== PDGFRL, Platelet-derived growth factor receptor-like protein in Equus caballus ==

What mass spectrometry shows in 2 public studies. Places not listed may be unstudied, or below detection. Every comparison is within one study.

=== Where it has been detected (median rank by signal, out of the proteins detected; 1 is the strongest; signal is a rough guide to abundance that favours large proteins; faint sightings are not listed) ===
articular cartilage	rank 420 of 3000 (1 study)
superficial digital flexor tendon	rank 1300 of 4600 (1 study)
common digital extensor tendon	rank 1400 of 3800 (1 study)
deep digital flexor tendon	rank 1500 of 3900 (1 study)